Mus musculus Cyclin-A2 (Ccna2)

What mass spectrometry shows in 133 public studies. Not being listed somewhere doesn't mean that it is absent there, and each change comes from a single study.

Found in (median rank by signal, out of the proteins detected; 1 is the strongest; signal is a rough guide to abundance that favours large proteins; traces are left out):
pluripotent stem cells | no. 1900 of 7000 (1 study)
pre-B cells | no. 1500 of 3100 (1 study)
neural stem cells | no. 2100 of 6000 (2 studies, 2000 to 2100)
E0771 cells | no. 2100 of 6000 (1 study)
mIMCD-3 cells | no. 1900 of 5100 (2 studies, 1900 to 2000)
CLU177 cells | no. 1900 of 4100 (1 study)
CGR8 cells | no. 2300 of 6000 (1 study)
MutuDC cells | no. 2400 of 6400 (1 study)
late 2-cell embryo | no. 2300 of 5200 (2 studies, 2000 to 2500)
embryonic stem cells | no. 2200 of 4900 (20 studies, middle half 2000 to 2500)
CD8+ T cells | no. 2600 of 6800 (7 studies, 2500 to 3300)
leukemia stem cells | no. 2500 of 6100 (2 studies, 2000 to 3000)
embryonic fibroblasts | no. 2600 of 6400 (12 studies, middle half 2300 to 3600)
T cells | no. 2700 of 6800 (2 studies, 1900 to 3500)
mast cells | no. 2700 of 6600 (1 study)
B cells | no. 2900 of 7500 (1 study)
Ba/F3 cells | no. 2400 of 5300 (2 studies, 2300 to 2600)
blood progenitor cells | no. 3100 of 8300 (1 study)
cytotoxic T cells | no. 2800 of 6600 (5 studies, 2400 to 4200)
mammary tumor cells | no. 1800 of 2700 (1 study)
CD4+ T cells | no. 2900 of 6600 (4 studies, 1900 to 4700)
Pfa1 embryonic fibroblasts | no. 1900 of 2800 (1 study)
small cell lung cancer cells | no. 2700 of 5700 (1 study)
AML cells | no. 2700 of 5600 (1 study)
lymph node T cells | no. 3200 of 7000 (1 study)
lung adenocarcinoma cells | no. 2900 of 5500 (1 study)
late 1-cell embryo | no. 2900 of 5200 (2 studies, 2600 to 3200)
tenocytes | no. 3300 of 6200 (1 study)
GT1-7 cells | no. 2600 of 3700 (1 study)
BV-2 cells | no. 3400 of 6200 (3 studies, 350 to 5300)
neuroblastoma tumor | no. 3900 of 8200 (2 studies, 3300 to 4600)
MH22a cells | no. 3500 of 6300 (1 study)
muscle stem cells | no. 3700 of 6900 (1 study)
gastruloids | no. 3200 of 5000 (1 study)
anterior presomitic mesoderm | no. 3900 of 7500 (1 study)
somites | no. 4000 of 7500 (1 study)
posterior presomitic mesoderm | no. 3900 of 7400 (1 study)
Hoxb8 progenitor cells | no. 3200 of 4800 (1 study)
embryo head | no. 4000 of 7400 (1 study)
immortalized macrophages | no. 3200 of 4900 (1 study)
γδT17 cells | no. 3600 of 6100 (1 study)
Hepa 1-6 cells | no. 3600 of 6100 (2 studies, 2300 to 5000)
fibroblasts | no. 3200 of 4800 (1 study)
iKras PDAC cells | no. 3400 of 5100 (1 study)
Neuro-2a cells | no. 4100 of 7200 (2 studies, 3500 to 4700)
spleen | no. 4300 of 8100 (4 studies, 3100 to 5700)
NIH-3T3 cells | no. 3700 of 5800 (2 studies, 2800 to 4500)
spinal cord stem cell cultures | no. 4200 of 7700 (1 study)
hematopoietic progenitor cells | no. 4000 of 6600 (1 study)
C2C12 cells | no. 3900 of 6100 (2 studies, 3400 to 4500)
forearm bone | no. 4100 of 6400 (1 study)
femur | no. 4000 of 6200 (1 study)
head | no. 3900 of 5800 (1 study)
Th2 cells | no. 4300 of 7200 (2 studies, 3800 to 4800)
embryo | no. 3900 of 5700 (1 study)
bone marrow-derived macrophages | no. 4100 of 6300 (3 studies, 2800 to 4900)
B16-F10 cells | no. 4500 of 7400 (1 study)
spermatogonia | no. 4600 of 7300 (1 study)
kidney | no. 4600 of 6800 (1 study)
thymus | no. 5200 of 7900 (2 studies, 5200 to 5300)
IMG microglial cells | no. 5700 of 8300 (1 study)

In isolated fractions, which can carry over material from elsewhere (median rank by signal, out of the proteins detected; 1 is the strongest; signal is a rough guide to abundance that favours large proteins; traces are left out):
embryonic stem cells, nucleus | no. 730 of 3100 (1 study)
embryonic stem cells, chromatin | no. 2000 of 7900 (1 study)

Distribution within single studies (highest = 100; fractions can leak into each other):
late 2-cell embryo 100, blastocyst 86, late 1-cell embryo 70, morula 52, down to MII oocytes 17

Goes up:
CD19+ B cells sorted from lymph nodes of adult C57BL/6 mice; LPS and IL-4 (24 h) vs naive: quantified only in LPS + IL-4 (n=3)
B cells purified from lymph nodes of adult C57BL/6 mice; anti-CD40 (40 h) vs naive: quantified only in CD40 (n=3)
B cells purified from lymph nodes of adult C57BL/6 mice; anti-CD40 + IL-4 (40 h) vs naive: quantified only in CD40 + IL-4 (n=3)
B cells purified from lymph nodes of adult C57BL/6 mice; anti-IgM (40 h) vs naive: quantified only in IgM (n=3)
B cells purified from lymph nodes of adult C57BL/6 mice; anti-IgM + anti-CD40 (40 h) vs naive: quantified only in IgM + CD40 (n=3); this study has 2 more such comparisons
activated OT-1 CD8 T cells expanded in culture from mouse lymph nodes, fixed and sorted by cell cycle phase; S phase vs late G1 phase: 3.4-fold (n=3)
activated OT-1 CD8 T cells expanded in culture from mouse lymph nodes, fixed and sorted by cell cycle phase; G2 and M phase vs late G1 phase: 4.3-fold (n=3)
CD8+ T cells from wild-type mice; CD3/CD28 stimulation for 48 h vs not stimulated, Foxk1 knockout: quantified only in KO 48 h (n=4)
cultured early preimplantation embryos of mice; untreated culture for 12 h vs 0 h: 8.4-fold (n=2)
mouse oocytes and preimplantation embryos; late 1-cell embryo vs MII oocyte: 4.2-fold (n=3)
mouse embryonic fibroblast (MEF) cells; osmotic stress (sucrose 450 mosm/L, 24 h) vs control medium, both mock transfected: 1.7-fold (n=5)
mouse NIH3T3 fibroblasts, fixed and sorted by cell cycle phase; G2 and M phase vs G1 phase: quantified only in 3T3 G2M (n=4)

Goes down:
mouse oocytes and preimplantation embryos; 4-cell embryo vs late 2-cell embryo: 4.1-fold (n=3)
splenic B cells from Cd23-cre mice activated for 24 h on CD40L-expressing feeder cells with IL-4; Eif4a1 knockout vs wild type: 36-fold (n=3)
splenic follicular B cells from mice, sorted and activated in culture with anti-IgM and IL-4 for 24 h; Myc knockout vs control: 5.4-fold (n=3)
splenic CD23+ B cells from mice, purified and stimulated in vitro; TLR9 ligand added vs none, in wild-type B cells stimulated with anti-IgM and anti-CD40: 2.4-fold (n=4)
splenic CD23+ B cells from mice, purified and stimulated in vitro; TLR9 ligand added vs none, in Rock1 knockout B cells stimulated with anti-IgM and anti-CD40: 3-fold (n=4)
mouse Ba/F3 cells expressing FLT3-ITD with the insertion in the juxtamembrane domain; quizartinib (24 h) vs untreated: 3.7-fold (n=4)
mouse Ba/F3 cells expressing FLT3-ITD with the insertion in the tyrosine kinase domain; quizartinib (24 h) vs untreated: 2.2-fold (n=4)
subcellular fractions of mouse Ba/F3 cells expressing FLT3-ITD in the juxtamembrane domain; midostaurin (100 nM, 24 h) vs untreated: 4.7-fold (n=3)
tibial bone marrow of adult male C57BL/6JCrl mice; adenine-induced chronic kidney disease vs control diet, both vehicle-treated: 1.5-fold (n=5)
CD8+ T cells from wild-type mice; Foxk1 knockout vs wild type, CD3/CD28 stimulation for 24 h: 1.6-fold (n=4)
mouse embryonic fibroblasts and early iPSC colonies during reprogramming with Yamanaka factors; CYLD-deficient vs wild-type, day 3 of reprogramming: 2.2-fold (n=3)
cultured early preimplantation embryos of mice; cycloheximide (12 h) vs untreated (12 h): quantified only in Control 12 h (n=2)
mouse embryonic stem cell-derived gastruloids; 72 h vs 0 h: 1.5-fold (n=3)
mouse embryonic stem cell-derived gastruloids; 96 h vs 0 h: 1.9-fold (n=3)
mouse embryonic stem cell-derived gastruloids; 120 h vs 0 h: 1.6-fold (n=3)
J774.2 mouse macrophage cells; Mycobacterium tuberculosis infection (MOI 5, 24 h) vs uninfected: 3.5-fold (n=3)
cultured primary mouse mast cells; IL-4 vs untreated: 1.6-fold (n=4)
cultured primary mouse mast cells; IgE and IL-4 vs untreated: 1.6-fold (n=4)
cultured primary mouse mast cells; IgE and IL-33 vs untreated: 1.6-fold (n=4)
cultured primary mouse mast cells; IL-4 and IL-33 vs untreated: 1.8-fold (n=4)
cultured primary mouse mast cells; IgE, IL-4 and IL-33 vs untreated: 2.2-fold (n=4)
MutuDC dendritic cell line from mouse; CpG vs mock: 1.9-fold (n=3)
NIH3T3 mouse fibroblast stable clones expressing human Erk1; day 3 vs day 1 after plating, wild-type Erk1: 3-fold (n=3)
NIH3T3 mouse fibroblast stable clones expressing human Erk1; day 3 vs day 1 after plating, Erk1 R84S: 3.1-fold (n=3)
NIH3T3 mouse fibroblast stable clones expressing human Erk1; day 3 vs day 1 after plating, Erk1 R84H: 2.4-fold (n=3)
RAW264.7-Dox-Cas9 mouse macrophage cells with Cas9 induced by doxycycline; LPS vs untreated, in ROSA control knockout cells: 2.4-fold (n=3)
spleen of C57BL/6J mice; 4 weeks vs 1 week of age: 2.9-fold (n=10)
in vitro-expanded IL-17-producing γδ T cells from mouse lymph nodes; IL-1β and IL-23 (psoriatic) vs IL-7 alone (homeostatic): 1.6-fold (n=12)

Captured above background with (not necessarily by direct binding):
streptavidin pull-downs of EdU-labelled DNA-bound proteins from murine polyomavirus-infected C57 mouse embryonic fibroblasts; EdU pulse vs DMSO control, harvested immediately: 12-fold (n=5)
anti-E2f4 and control IgG immunoprecipitates from mouse p19/Nras cells; E2f4 antibody pull-down vs control IgG pull-down, in Trim33 wild-type cells: quantified only in WT E2f4 IP (n=3)

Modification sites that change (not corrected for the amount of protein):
Y189 phosphorylation (P51943): liver of adult male fasted mice with inducible hepatocyte-specific Lkb1 deletion or Cre-negative Lkb1 flox littermate controls; hepatocyte Lkb1 knockout vs wild type, fasted: quantified only in WT fasted (n=4)